# Uncharacterized protein (UBQLN4), Cavia porcellus [H0UYM9]

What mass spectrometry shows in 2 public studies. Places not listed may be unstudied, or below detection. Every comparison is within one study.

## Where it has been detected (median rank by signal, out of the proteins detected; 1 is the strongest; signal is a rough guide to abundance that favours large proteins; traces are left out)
  retina — no. 1700 of 6600 (1 study)
  sclera — no. 3600 of 6100 (1 study)
  choroid — no. 3800 of 6700 (1 study)

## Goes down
  aortic constriction plus isoproterenol heart failure vs sham control — left ventricle free wall of guinea pig hearts — 1.4-fold (n=4)